**STAG1 (SCD domain-containing protein), Cavia porcellus**

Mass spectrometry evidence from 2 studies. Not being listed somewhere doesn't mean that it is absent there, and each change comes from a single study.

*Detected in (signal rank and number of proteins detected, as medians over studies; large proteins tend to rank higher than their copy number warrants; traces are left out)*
• retina — rank 890 of 6600 (1 study)
• sclera — rank 1100 of 6100 (1 study)
• choroid — rank 1600 of 6700 (1 study)

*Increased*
• left ventricle free wall of guinea pig hearts; aortic constriction plus isoproterenol heart failure vs sham control: 1.4-fold (n=4)